Protein phosphatase 4, regulatory subunit 4 (Ppp4r4) in Rattus norvegicus

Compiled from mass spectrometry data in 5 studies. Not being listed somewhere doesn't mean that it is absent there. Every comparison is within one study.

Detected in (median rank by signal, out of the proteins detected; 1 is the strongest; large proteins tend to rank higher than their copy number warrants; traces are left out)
- cultured neuronal cells [rank 490 of 6300 (1 study)]
- cerebellar white matter [rank 2400 of 4900 (1 study)]
- spinal cord [rank 3500 of 6700 (2 studies, 3100 to 3900)]
- INS-1E cells [rank 6300 of 10000 (1 study)]